## mrpl24 Large ribosomal subunit protein bL28m in Schizosaccharomyces pombe

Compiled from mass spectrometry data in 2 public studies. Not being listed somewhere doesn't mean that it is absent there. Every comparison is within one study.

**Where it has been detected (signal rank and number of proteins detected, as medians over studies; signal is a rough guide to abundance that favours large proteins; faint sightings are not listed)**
cultured cells	no. 2200 of 3600 (1 study)

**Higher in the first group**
phosphate-free medium for 4 h vs before starvation, in Schizosaccharomyces pombe whole-cell lysates: 1.3-fold
phosphate-free medium for 8 h vs before starvation, in Schizosaccharomyces pombe whole-cell lysates: 1.3-fold
phosphate-free medium for 12 h vs before starvation, in Schizosaccharomyces pombe whole-cell lysates: 1.4-fold
phosphate-free medium for 24 h vs before starvation, in Schizosaccharomyces pombe whole-cell lysates: 1.3-fold